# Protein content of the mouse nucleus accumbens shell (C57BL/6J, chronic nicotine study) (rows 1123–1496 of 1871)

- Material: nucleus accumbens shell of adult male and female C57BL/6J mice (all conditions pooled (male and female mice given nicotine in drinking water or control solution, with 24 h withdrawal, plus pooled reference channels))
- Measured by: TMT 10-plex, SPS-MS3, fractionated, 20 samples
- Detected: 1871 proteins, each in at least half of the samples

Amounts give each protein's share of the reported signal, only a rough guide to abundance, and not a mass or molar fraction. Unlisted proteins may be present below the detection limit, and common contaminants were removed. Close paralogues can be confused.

gene_name	protein_id	protein	amount (ppm)	detected_in
Mark1	Q8VHJ5	Serine/threonine-protein kinase MARK1	91	20/20
Eif5	P59325	Eukaryotic translation initiation factor 5	91	20/20
Ctnnd2	O35927	Catenin delta-2	91	20/20
Praf2	Q9JIG8	PRA1 family protein 2	91	20/20
Psmd6	Q99JI4	26S proteasome non-ATPase regulatory subunit 6	91	20/20
Mal2	Q8BI08	Protein MAL2	90	20/20
Rras2	P62071	Ras-related protein R-Ras2	90	20/20
Syn3	Q8JZP2	Synapsin-3	90	20/20
Nmt1	O70310	Glycylpeptide N-tetradecanoyltransferase 1	90	20/20
Rpl14	Q9CR57	Large ribosomal subunit protein eL14	90	20/20
Wipf3	P0C7L0	WAS/WASL-interacting protein family member 3	90	20/20
Cyb5r1	Q9DB73	NADH-cytochrome b5 reductase 1	89	20/20
Rap1gap2	Q5SVL6	Rap1 GTPase-activating protein 2	89	20/20
Ppme1	Q8BVQ5	Protein phosphatase methylesterase 1	89	20/20
Rplp1	P47955	Large ribosomal subunit protein P1	89	20/20
Nceh1	Q8BLF1	Neutral cholesterol ester hydrolase 1	89	20/20
Gucy1b1	O54865	Guanylate cyclase soluble subunit beta-1	89	20/20
Pkia	P63248	cAMP-dependent protein kinase inhibitor alpha	89	20/20
Ganab	Q8BHN3	Neutral alpha-glucosidase AB	88	20/20
Snd1	Q78PY7	Staphylococcal nuclease domain-containing protein 1	88	20/20
Nebl	Q9DC07	LIM zinc-binding domain-containing Nebulette	88	20/20
Bag5	Q8CI32	BAG family molecular chaperone regulator 5	88	20/20
Atad3a	Q925I1	ATPase family AAA domain-containing protein 3A	88	20/20
Pld3	O35405	5'-3' exonuclease PLD3	87	20/20
Blvra	Q9CY64	Biliverdin reductase A	87	20/20
Pdcd6	P12815	Programmed cell death protein 6	87	20/20
Nptxr	Q99J85	Neuronal pentraxin receptor	87	20/20
Abhd12	Q99LR1	Lysophosphatidylserine lipase ABHD12	86	20/20
Camk2g	Q923T9	Calcium/calmodulin-dependent protein kinase type II subunit gamma	86	20/20
Psmc4	P54775	26S proteasome regulatory subunit 6B	86	20/20
Pafah1b2	Q61206	Platelet-activating factor acetylhydrolase IB subunit alpha2	85	20/20
Agfg1	Q8K2K6	Arf-GAP domain and FG repeat-containing protein 1	85	20/20
Snx27	Q3UHD6	Sorting nexin-27	85	20/20
Ndufa8	Q9DCJ5	NADH dehydrogenase [ubiquinone] 1 alpha subcomplex subunit 8	85	20/20
Rpl30	P62889	Large ribosomal subunit protein eL30	85	20/20
Hexb	P20060	Beta-hexosaminidase subunit beta	85	20/20
Adss2	P46664	Adenylosuccinate synthetase isozyme 2	84	20/20
Agap3	Q8VHH5	Arf-GAP with GTPase, ANK repeat and PH domain-containing protein 3	84	20/20
Timm44	O35857	Mitochondrial import inner membrane translocase subunit TIM44	84	20/20
Sh3bgrl3	Q91VW3	SH3 domain-binding glutamic acid-rich-like protein 3	84	20/20
Ptpa	P58389	Serine/threonine-protein phosphatase 2A activator	84	20/20
Srm	Q64674	Spermidine synthase	84	20/20
Arl3	Q9WUL7	ADP-ribosylation factor-like protein 3	84	20/20
Tsr2	Q8C8T8	Pre-rRNA-processing protein TSR2 homolog	84	10/20
Rabggta	Q9JHK4	Geranylgeranyl transferase type-2 subunit alpha	83	20/20
Adam23	Q9R1V7	Disintegrin and metalloproteinase domain-containing protein 23	83	20/20
Inf2	Q0GNC1	Inverted formin-2	83	20/20
Psmd14	O35593	26S proteasome non-ATPase regulatory subunit 14	83	20/20
Cd200	O54901	OX-2 membrane glycoprotein	83	20/20
Ptk2b	Q9QVP9	Protein-tyrosine kinase 2-beta	82	20/20
Khdrbs1/Khdrbs2	Q60749	KH domain-containing, RNA-binding, signal transduction-associated protein 1	82	20/20
Lrp1	Q91ZX7	Prolow-density lipoprotein receptor-related protein 1	82	20/20
Prkca	P20444	Protein kinase C alpha type	82	20/20
Elmod1	Q3V1U8	ELMO domain-containing protein 1	81	20/20
Ddost	O54734	Dolichyl-diphosphooligosaccharide--protein glycosyltransferase 48 kDa subunit	81	20/20
Strap	Q9Z1Z2	Serine-threonine kinase receptor-associated protein	81	20/20
Fbxo2	Q80UW2	F-box only protein 2	81	20/20
Kars1	Q99MN1	Lysine--tRNA ligase	81	20/20
Psmd5	Q8BJY1	26S proteasome non-ATPase regulatory subunit 5	81	20/20
Acsl1	P41216	Long-chain-fatty-acid--CoA ligase 1	81	20/20
Flot2	Q60634	Flotillin-2	80	20/20
Actr10	Q9QZB7	Actin-related protein 10	80	20/20
Gprin3	Q8BWS5	G protein-regulated inducer of neurite outgrowth 3	80	10/20
Tmod1	P49813	Tropomodulin-1	80	20/20
Rpl3	P27659	Large ribosomal subunit protein uL3	80	20/20
Sarnp	Q9D1J3	SAP domain-containing ribonucleoprotein	80	20/20
Lmnb2	P21619	Lamin-B2	80	20/20
Mecr	Q9DCS3	Enoyl-[acyl-carrier-protein] reductase, mitochondrial	80	20/20
Ap1m1	P35585	AP-1 complex subunit mu-1	80	20/20
Ptprs	B0V2N1	Receptor-type tyrosine-protein phosphatase S	80	20/20
Arl6ip5	Q8R5J9	PRA1 family protein 3	79	20/20
Pin1	Q9QUR7	Peptidyl-prolyl cis-trans isomerase NIMA-interacting 1	79	20/20
Scai	Q8C8N2	Protein SCAI	79	20/20
Itpa	Q9D892	Inosine triphosphate pyrophosphatase	79	20/20
Rdh14	Q9ERI6	Retinol dehydrogenase 14	79	20/20
Atp5f1e	P56382	ATP synthase F(1) complex subunit epsilon, mitochondrial	78	20/20
Cacybp	Q9CXW3	Calcyclin-binding protein	78	20/20
Prep	Q9QUR6	Prolyl endopeptidase	77	20/20
Erlin2	Q8BFZ9	Erlin-2	77	20/20
Rhog	P84096	Rho-related GTP-binding protein RhoG	77	20/20
Erp44	Q9D1Q6	Endoplasmic reticulum resident protein 44	77	20/20
Ddb1	Q3U1J4	DNA damage-binding protein 1	77	20/20
Vta1	Q9CR26	Vacuolar protein sorting-associated protein VTA1 homolog	77	20/20
Fyn/Yes1	P39688	Tyrosine-protein kinase Fyn	77	20/20
Snrpd2	P62317	Small nuclear ribonucleoprotein Sm D2	76	20/20
Hsdl1	Q8BTX9	Inactive hydroxysteroid dehydrogenase-like protein 1	76	20/20
Apoa1	Q00623	Apolipoprotein A-I	76	20/20
Ube2d2/Ube2d3/Ube2d2b	P62838	Ubiquitin-conjugating enzyme E2 D2	76	20/20
Glg1	Q61543	Golgi apparatus protein 1	76	20/20
Hyou1	Q9JKR6	Hypoxia up-regulated protein 1	75	20/20
Snrnp70	Q62376	U1 small nuclear ribonucleoprotein 70 kDa	75	20/20
Ephx1	Q9D379	Epoxide hydrolase 1	75	20/20
Rgs9	O54828	Regulator of G-protein signaling 9	75	20/20
Rab6a	P35279	Ras-related protein Rab-6A	75	20/20
Adprh	P54923	ADP-ribosylhydrolase ARH1	75	20/20
Slc18a2	Q8BRU6	Synaptic vesicular amine transporter	75	20/20
Rps14	P62264	Small ribosomal subunit protein uS11	75	20/20
Hsd17b8	P50171	(3R)-3-hydroxyacyl-CoA dehydrogenase	75	20/20
Pgls	Q9CQ60	6-phosphogluconolactonase	75	20/20
Hgs	Q99LI8	Hepatocyte growth factor-regulated tyrosine kinase substrate	75	20/20
Rpl9	P51410	Large ribosomal subunit protein uL6	74	20/20
Hsd17b10	O08756	3-hydroxyacyl-CoA dehydrogenase type-2	74	20/20
Hdhd2	Q3UGR5	Haloacid dehalogenase-like hydrolase domain-containing protein 2	74	20/20
Wasf3	Q8VHI6	Actin-binding protein WASF3	74	20/20
Sfxn1	Q99JR1	Sideroflexin-1	74	20/20
Arhgap44	Q5SSM3	Rho GTPase-activating protein 44	74	20/20
G3bp2	P97379	Ras GTPase-activating protein-binding protein 2	74	20/20
Eif1/Eif1b	P48024	Eukaryotic translation initiation factor 1	74	20/20
Eprs1	Q8CGC7	Bifunctional glutamate/proline--tRNA ligase	74	20/20
Rab21	P35282	Ras-related protein Rab-21	74	20/20
Rps21	Q9CQR2	Small ribosomal subunit protein eS21	73	20/20
Cdh2	P15116	Cadherin-2	73	20/20
Osbp	Q3B7Z2	Oxysterol-binding protein 1	73	20/20
Snx1	Q9WV80	Sorting nexin-1	73	20/20
Numbl	O08919	Numb-like protein	73	20/20
Bphl	Q8R164	Serine hydrolase BPHL	73	20/20
Fermt2	Q8CIB5	Fermitin family homolog 2	73	20/20
Farsa	Q8C0C7	Phenylalanine--tRNA ligase alpha subunit	73	20/20
Xpo1	Q6P5F9	Exportin-1	72	20/20
Tomm40	Q9QYA2	Mitochondrial import receptor subunit TOM40 homolog	72	20/20
Ranbp1	P34022	Ran-specific GTPase-activating protein	72	20/20
Lypla1	P97823	Acyl-protein thioesterase 1	72	20/20
Cul3	Q9JLV5	Cullin-3	72	20/20
Ubqln1	Q8R317	Ubiquilin-1	72	20/20
Safb	D3YXK2	Scaffold attachment factor B1	72	20/20
Olfm1	O88998	Noelin	71	20/20
Mccc2	Q3ULD5	Methylcrotonoyl-CoA carboxylase beta chain, mitochondrial	71	20/20
Ipo7	Q9EPL8	Importin-7	71	20/20
Pip4k2b	Q80XI4	Phosphatidylinositol 5-phosphate 4-kinase type-2 beta	71	20/20
Rars1	Q9D0I9	Arginine--tRNA ligase, cytoplasmic	71	20/20
Myh11	O08638	Myosin-11	71	20/20
Fahd2a	Q3TC72	Oxaloacetate tautomerase Fahd2a, mitochondrial	70	20/20
Rasgrp2	Q9QUG9	RAS guanyl-releasing protein 2	70	20/20
Cmas	Q99KK2	N-acylneuraminate cytidylyltransferase	70	20/20
Rrbp1	Q99PL5	Ribosome-binding protein 1	70	20/20
Cacng8	Q8VHW2	Voltage-dependent calcium channel gamma-8 subunit	70	20/20
Lamp5	Q9D387	Lysosome-associated membrane glycoprotein 5	70	20/20
Psmb4	P99026	Proteasome subunit beta type-4	70	20/20
Ppib	P24369	Peptidyl-prolyl cis-trans isomerase B	70	20/20
Paics	Q9DCL9	Bifunctional phosphoribosylaminoimidazole carboxylase/phosphoribosylaminoimidazole succinocarboxamide synthetase	70	20/20
Ipo5	Q8BKC5	Importin-5	69	20/20
Ephx2	P34914	Bifunctional epoxide hydrolase 2	69	20/20
Rps18	P62270	Small ribosomal subunit protein uS13	69	20/20
Tpd52l2	Q9CYZ2	Tumor protein D54	69	20/20
Ddx1	Q91VR5	ATP-dependent RNA helicase DDX1	69	20/20
U2af2	P26369	Splicing factor U2AF 65 kDa subunit	69	20/20
Plpbp	Q9Z2Y8	Pyridoxal phosphate homeostasis protein	69	20/20
Slc44a2	Q8BY89	Choline transporter-like protein 2	69	20/20
Plppr4	Q7TME0	Phospholipid phosphatase-related protein type 4	69	20/20
Efr3b	Q6ZQ18	Protein EFR3 homolog B	68	20/20
Ppp2ca	P63330	Serine/threonine-protein phosphatase 2A catalytic subunit alpha isoform	68	20/20
Psmb3	Q9R1P1	Proteasome subunit beta type-3	68	20/20
Sgtb	Q8VD33	Small glutamine-rich tetratricopeptide repeat-containing protein beta	68	20/20
Wdr13	Q91V09	WD repeat-containing protein 13	68	20/20
Kbtbd11	Q8BNW9	Kelch repeat and BTB domain-containing protein 11	68	20/20
Unc13a	Q4KUS2	Protein unc-13 homolog A	68	20/20
Dnaja1	P63037	DnaJ homolog subfamily A member 1	68	20/20
Dtd1	Q9DD18	D-aminoacyl-tRNA deacylase 1	68	20/20
Dnaja2	Q9QYJ0	DnaJ homolog subfamily A member 2	68	20/20
Gnas	P63094	Guanine nucleotide-binding protein G(s) subunit alpha isoforms short	68	20/20
Eif3j1/Eif3j2	Q3UGC7	Eukaryotic translation initiation factor 3 subunit J-A	68	20/20
Farsb	Q9WUA2	Phenylalanine--tRNA ligase beta subunit	67	20/20
Ndufv3	Q8BK30	NADH dehydrogenase [ubiquinone] flavoprotein 3, mitochondrial	67	20/20
Dlgap2	Q8BJ42	Disks large-associated protein 2	67	20/20
Oat	P29758	Ornithine aminotransferase, mitochondrial	67	20/20
Aldh4a1	Q8CHT0	Delta-1-pyrroline-5-carboxylate dehydrogenase, mitochondrial	67	20/20
Hmgcl	P38060	Hydroxymethylglutaryl-CoA lyase, mitochondrial	67	20/20
Rab3gap2	Q8BMG7	Rab3 GTPase-activating protein non-catalytic subunit	67	20/20
Psmd13	Q9WVJ2	26S proteasome non-ATPase regulatory subunit 13	67	20/20
Aimp2	Q8R010	Aminoacyl tRNA synthase complex-interacting multifunctional protein 2	66	20/20
Akap7	O55074	A-kinase anchor protein 7 isoform alpha	66	20/20
Nlgn2	Q69ZK9	Neuroligin-2	66	20/20
Sorbs2	Q3UTJ2	Sorbin and SH3 domain-containing protein 2	66	20/20
Mtdh	Q80WJ7	Protein LYRIC	66	20/20
Sv2c	Q69ZS6	Synaptic vesicle glycoprotein 2C	66	20/20
Mtus1	Q5HZI1	Microtubule-associated tumor suppressor 1 homolog	66	20/20
Slc4a10	Q5DTL9	Sodium-driven chloride bicarbonate exchanger	66	20/20
Tbc1d24	Q3UUG6	TBC1 domain family member 24	65	20/20
Pcyt2	Q922E4	Ethanolamine-phosphate cytidylyltransferase	65	20/20
Trim28	Q62318	Transcription intermediary factor 1-beta	65	20/20
Isoc2a	P85094	Isochorismatase domain-containing protein 2A	65	20/20
Nudt2	P56380	Bis(5'-nucleosyl)-tetraphosphatase [asymmetrical]	65	20/20
Ckap5	A2AGT5	Cytoskeleton-associated protein 5	65	20/20
Iba57	Q8CAK1	Iron-sulfur cluster assembly factor IBA57, mitochondrial	64	20/20
Cyp46a1	Q9WVK8	Cholesterol 24-hydroxylase	64	20/20
Csnk2a2	O54833	Casein kinase II subunit alpha'	64	20/20
Lmnb1	P14733	Lamin-B1	64	20/20
Slk	O54988	STE20-like serine/threonine-protein kinase	64	20/20
Cnksr2	Q80YA9	Connector enhancer of kinase suppressor of ras 2	64	20/20
Tpp2	Q64514	Tripeptidyl-peptidase 2	63	20/20
Crat	P47934	Carnitine O-acetyltransferase	63	20/20
Eif4a1	P60843	Eukaryotic initiation factor 4A-I	63	20/20
Sec23a	Q01405	Protein transport protein Sec23A	63	20/20
Rpl35	Q6ZWV7	Large ribosomal subunit protein uL29	63	20/20
Ubfd1	Q78JW9	Ubiquitin domain-containing protein UBFD1	63	20/20
Cbr4	Q91VT4	3-oxoacyl-[acyl-carrier-protein] reductase	63	20/20
Srsf3	P84104	Serine/arginine-rich splicing factor 3	63	20/20
Gsn	P13020	Gelsolin	63	20/20
Cntfr	O88507	Ciliary neurotrophic factor receptor subunit alpha	63	20/20
Hint2	Q9D0S9	Adenosine 5'-monophosphoramidase HINT2	62	20/20
Dnaja3	Q99M87	DnaJ homolog subfamily A member 3, mitochondrial	62	20/20
Srsf4/Srsf6	Q8VE97	Serine/arginine-rich splicing factor 4	62	20/20
Xpnpep1	Q6P1B1	Xaa-Pro aminopeptidase 1	62	20/20
Copg1	Q9QZE5	Coatomer subunit gamma-1	62	20/20
Plcl2	Q8K394	Inactive phospholipase C-like protein 2	62	20/20
Trap1	Q9CQN1	Heat shock protein 75 kDa, mitochondrial	62	20/20
Nt5dc3	Q3UHB1	5'-nucleotidase domain-containing protein 3	61	20/20
Camkk2	Q8C078	Calcium/calmodulin-dependent protein kinase kinase 2	61	20/20
Bcs1l	Q9CZP5	Mitochondrial chaperone BCS1	61	20/20
Dock10	Q8BZN6	Dedicator of cytokinesis protein 10	61	20/20
Cdc42bpb	Q7TT50	Serine/threonine-protein kinase MRCK beta	61	20/20
Denr	Q9CQJ6	Density-regulated protein	61	20/20
Ttyh1	Q9D3A9	Protein tweety homolog 1	61	20/20
Enoph1	Q8BGB7	Enolase-phosphatase E1	61	20/20
Gk	Q64516	Glycerol kinase	61	20/20
Rbbp7	Q60973	Histone-binding protein RBBP7	61	20/20
Gatd1	Q8BFQ8	Glutamine amidotransferase-like class 1 domain-containing protein 1	60	20/20
Mmut	P16332	Methylmalonyl-CoA mutase, mitochondrial	60	20/20
Sec31a	Q3UPL0	Protein transport protein Sec31A	60	20/20
Rmdn3	Q3UJU9	Regulator of microtubule dynamics protein 3	60	20/20
FAM120A	Q6A0A9	Constitutive coactivator of PPAR-gamma-like protein 1	60	10/20
Crk	Q64010	Adapter molecule crk	60	20/20
Pip4k2c	Q91XU3	Phosphatidylinositol 5-phosphate 4-kinase type-2 gamma	59	20/20
Lrrc47	Q505F5	Leucine-rich repeat-containing protein 47	59	20/20
Lamtor5	Q9D1L9	Ragulator complex protein LAMTOR5	59	20/20
Hnrnpll	Q921F4	Heterogeneous nuclear ribonucleoprotein L-like	59	20/20
Slc1a4	O35874	Neutral amino acid transporter A	59	20/20
Stub1	Q9WUD1	E3 ubiquitin-protein ligase CHIP	59	20/20
Cops7a	Q9CZ04	COP9 signalosome complex subunit 7a	59	20/20
Cpne4	Q8BLR2	Copine-4	59	20/20
Ryr2	E9Q401	Ryanodine receptor 2	59	20/20
Adgrl1	Q80TR1	Adhesion G protein-coupled receptor L1	58	20/20
Sdr39u1	Q5M8N4	Epimerase family protein SDR39U1	58	20/20
Me2	Q99KE1	NAD-dependent malic enzyme, mitochondrial	58	20/20
Rabep1	O35551	Rab GTPase-binding effector protein 1	58	20/20
Api5	O35841	Apoptosis inhibitor 5	58	20/20
Ociad1	Q9CRD0	OCIA domain-containing protein 1	58	20/20
Bcap31	Q61335	B-cell receptor-associated protein 31	58	20/20
Scn2b	Q56A07	Sodium channel regulatory subunit beta-2	57	20/20
Rapgef2	Q8CHG7	Rap guanine nucleotide exchange factor 2	57	20/20
Them6	Q80ZW2	Protein THEM6	57	20/20
Mars1	Q68FL6	Methionine--tRNA ligase, cytoplasmic	57	20/20
Lactb	Q9EP89	Serine beta-lactamase-like protein LACTB, mitochondrial	57	20/20
Psmd1	Q3TXS7	26S proteasome non-ATPase regulatory subunit 1	57	20/20
Pdia4	P08003	Protein disulfide-isomerase A4	57	20/20
Smap2	Q7TN29	Stromal membrane-associated protein 2	57	20/20
Hip1r	Q9JKY5	Huntingtin-interacting protein 1-related protein	56	20/20
Exoc8	Q6PGF7	Exocyst complex component 8	56	20/20
Chmp4b	Q9D8B3	Charged multivesicular body protein 4b	55	20/20
Rps17	P63276	Small ribosomal subunit protein eS17	55	20/20
Acot1/Acot2/Acot6/…	O55137	Acyl-coenzyme A thioesterase 1	55	20/20
Exoc3	Q6KAR6	Exocyst complex component 3	55	20/20
Dlgap4	B1AZP2	Disks large-associated protein 4	55	20/20
Ergic1	Q9DC16	Endoplasmic reticulum-Golgi intermediate compartment protein 1	54	20/20
Spata2l	Q8BNN1	Spermatogenesis-associated protein 2-like protein	54	20/20
Aimp1	P31230	Aminoacyl tRNA synthase complex-interacting multifunctional protein 1	54	20/20
Rpl34	Q9D1R9	Large ribosomal subunit protein eL34	54	20/20
Dnajb6	O54946	DnaJ homolog subfamily B member 6	54	20/20
Mccc1	Q99MR8	Methylcrotonoyl-CoA carboxylase subunit alpha, mitochondrial	54	20/20
Slc8a1	P70414	Sodium/calcium exchanger 1	54	20/20
Rdx	P26043	Radixin	54	20/20
Araf	P04627	Serine/threonine-protein kinase A-Raf	54	20/20
Dsp	E9Q557	Desmoplakin	54	20/20
Cyth2/Cyth3	P63034	Cytohesin-2	54	20/20
Hsd17b12	O70503	Very-long-chain 3-oxoacyl-CoA reductase	54	20/20
Timm29	Q8BGX2	Mitochondrial import inner membrane translocase subunit Tim29	53	20/20
Hnrnph2	P70333	Heterogeneous nuclear ribonucleoprotein H2	53	20/20
Cryz	P47199	Quinone oxidoreductase	53	20/20
Exoc1	Q8R3S6	Exocyst complex component 1	53	20/20
Ppm1f	Q8CGA0	Protein phosphatase 1F	53	20/20
Tsn	Q62348	Translin	53	20/20
Hmga1	P17095	High mobility group protein HMG-I/HMG-Y	53	20/20
Psmb2	Q9R1P3	Proteasome subunit beta type-2	53	20/20
Top1	Q04750	DNA topoisomerase 1	53	20/20
Scn9a/Scn4a	Q62205	Sodium channel protein type 9 subunit alpha	52	20/20
Cse1l	Q9ERK4	Exportin-2	52	20/20
Snx12	O70493	Sorting nexin-12	52	20/20
Spr	Q64105	Sepiapterin reductase	52	20/20
Rbm3	O89086	RNA-binding protein 3	52	20/20
Pdap1	Q3UHX2	28 kDa heat- and acid-stable phosphoprotein	52	17/20
Pitpnc1	Q8K4R4	Cytoplasmic phosphatidylinositol transfer protein 1	52	20/20
Clpp	O88696	ATP-dependent Clp protease proteolytic subunit, mitochondrial	51	20/20
Nampt	Q99KQ4	Nicotinamide phosphoribosyltransferase	51	20/20
Sipa1l1	Q8C0T5	Signal-induced proliferation-associated 1-like protein 1	51	20/20
Wasl	Q91YD9	Actin nucleation-promoting factor WASL	51	20/20
Rps15a	P62245	Small ribosomal subunit protein uS8	51	20/20
Twf1	Q91YR1	Twinfilin-1	51	20/20
Synpr	Q8BGN8	Synaptoporin	51	20/20
Stxbp5l	Q5DQR4	Syntaxin-binding protein 5-like	50	20/20
Gabrb3	P63080	Gamma-aminobutyric acid receptor subunit beta-3	50	20/20
Mast3	Q3U214	Microtubule-associated serine/threonine-protein kinase 3	50	20/20
Nrxn1	Q9CS84	Neurexin-1	50	20/20
Pfdn5	Q9WU28	Prefoldin subunit 5	50	20/20
Rims1	Q99NE5	Regulating synaptic membrane exocytosis protein 1	50	20/20
Mlf2	Q99KX1	Myeloid leukemia factor 2	50	20/20
Scp2	P32020	Sterol carrier protein 2	50	20/20
Nectin1	Q9JKF6	Nectin-1	50	20/20
Gnai3	Q9DC51	Guanine nucleotide-binding protein G(i) subunit alpha-3	50	20/20
Eif3k	Q9DBZ5	Eukaryotic translation initiation factor 3 subunit K	50	20/20
Eps15l1	Q60902	Epidermal growth factor receptor substrate 15-like 1	50	20/20
Prkar1a	Q9DBC7	cAMP-dependent protein kinase type I-alpha regulatory subunit	49	20/20
Hsd17b4	P51660	Peroxisomal multifunctional enzyme type 2	49	20/20
Gak	Q99KY4	Cyclin-G-associated kinase	49	20/20
Rps27	Q6ZWU9	Small ribosomal subunit protein eS27	49	10/20
Appl1	Q8K3H0	DCC-interacting protein 13-alpha	49	20/20
Impact	O55091	Protein IMPACT	49	20/20
Ggt7	Q99JP7	Glutathione hydrolase 7	49	20/20
Ermn	Q5EBJ4	Ermin	48	20/20
Crocc	Q8CJ40	Rootletin	48	20/20
Hadh	Q61425	Hydroxyacyl-coenzyme A dehydrogenase, mitochondrial	48	10/20
Slc2a1	P17809	Solute carrier family 2, facilitated glucose transporter member 1	48	20/20
Mpp3	O88910	MAGUK p55 subfamily member 3	48	20/20
Pakap	O54931	PALM2-AKAP2 fusion protein	47	20/20
Ndufa3	Q9CQ91	NADH dehydrogenase [ubiquinone] 1 alpha subcomplex subunit 3	47	20/20
Pnpo	Q91XF0	Pyridoxine-5'-phosphate oxidase	47	20/20
Cacnb4	Q8R0S4	Voltage-dependent L-type calcium channel subunit beta-4	47	20/20
Usp14	Q9JMA1	Ubiquitin carboxyl-terminal hydrolase 14	47	20/20
Adk	P55264	Adenosine kinase	47	20/20
Kif1a	P33173	Kinesin-like protein KIF1A	47	20/20
Ccny	Q8BGU5	Cyclin-Y	47	20/20
Anxa3	O35639	Annexin A3	47	20/20
Endod1	Q8C522	Endonuclease domain-containing 1 protein	47	20/20
Plxna4	Q80UG2	Plexin-A4	46	20/20
Cul4b/Cul4a	A2A432	Cullin-4B	46	20/20
Hycc2	Q8C729	Hyccin 2	46	20/20
Ktn1	Q61595	Kinectin	46	20/20
Ppp1r12a	Q9DBR7	Protein phosphatase 1 regulatory subunit 12A	46	10/20
Slc25a23	Q6GQS1	Mitochondrial adenyl nucleotide antiporter SLC25A23	45	20/20
Mical3	Q8CJ19	[F-actin]-monooxygenase MICAL3	45	10/20
Srsf7	Q8BL97	Serine/arginine-rich splicing factor 7	45	10/20
Erp29	P57759	Endoplasmic reticulum resident protein 29	45	20/20
Acox1	Q9R0H0	Peroxisomal acyl-coenzyme A oxidase 1	45	10/20
Sort1	Q6PHU5	Sortilin	45	10/20
Ist1	Q9CX00	IST1 homolog	44	20/20
Nbea	Q9EPN1	Neurobeachin	44	20/20
Exog	Q8C163	Nuclease EXOG, mitochondrial	44	20/20
Septin4	P28661	Septin-4	44	20/20
Copz1	P61924	Coatomer subunit zeta-1	44	20/20
Shisa7	Q8C3Q5	Protein shisa-7	44	20/20
Brk1	Q91VR8	Protein BRICK1	44	10/20
Gria3/Gria4	Q9Z2W9	Glutamate receptor 3	44	20/20
Acap2	Q6ZQK5	Arf-GAP with coiled-coil, ANK repeat and PH domain-containing protein 2	44	20/20
Trio	Q0KL02	Triple functional domain protein	44	10/20
Nif3l1	Q9EQ80	NIF3-like protein 1	43	20/20
Hacd3	Q8K2C9	Very-long-chain (3R)-3-hydroxyacyl-CoA dehydratase 3	43	20/20
Smap	Q9R0P4	Small acidic protein	43	20/20
Dctn4	Q8CBY8	Dynactin subunit 4	43	20/20
Sst	P60041	Somatostatin	43	18/20
Cops3	O88543	COP9 signalosome complex subunit 3	43	10/20
Gas7	Q60780	Growth arrest-specific protein 7	43	20/20
Dnah5	Q8VHE6	Dynein axonemal heavy chain 5	43	20/20
Prpf19	Q99KP6	Pre-mRNA-processing factor 19	43	20/20
Srsf2	Q62093	Serine/arginine-rich splicing factor 2	43	20/20
Ttyh3	Q6P5F7	Protein tweety homolog 3	43	20/20
Stk32c	Q8QZV4	Serine/threonine-protein kinase 32C	43	20/20
Sh3glb1	Q9JK48	Endophilin-B1	42	20/20
Cpsf6	Q6NVF9	Cleavage and polyadenylation specificity factor subunit 6	42	20/20
Eif2s1	Q6ZWX6	Eukaryotic translation initiation factor 2 subunit 1	42	20/20
Fkbp4	P30416	Peptidyl-prolyl cis-trans isomerase FKBP4	42	20/20
Cbx5	Q61686	Chromobox protein homolog 5	42	20/20
Kcna2	P63141	Potassium voltage-gated channel subfamily A member 2	42	20/20
Tpd52	Q62393	Tumor protein D52	42	20/20
Trim3	Q9R1R2	Tripartite motif-containing protein 3	41	20/20
Vps51	Q3UVL4	Vacuolar protein sorting-associated protein 51 homolog	41	20/20
Dynlt3	P56387	Dynein light chain Tctex-type 3	41	20/20
Chid1	Q922Q9	Chitinase domain-containing protein 1	41	20/20
Vps26b	Q8C0E2	Vacuolar protein sorting-associated protein 26B	41	10/20
Nckipsd	Q9ESJ4	NCK-interacting protein with SH3 domain	41	20/20
Apex1	P28352	DNA repair nuclease/redox regulator APEX1	41	20/20
Copa	Q8CIE6	Coatomer subunit alpha	41	20/20
Ehd1	Q9WVK4	EH domain-containing protein 1	41	20/20
Gna13	P27601	Guanine nucleotide-binding protein subunit alpha-13	40	20/20
Pls3	Q99K51	Plastin-3	40	20/20
Strn4	P58404	Striatin-4	40	20/20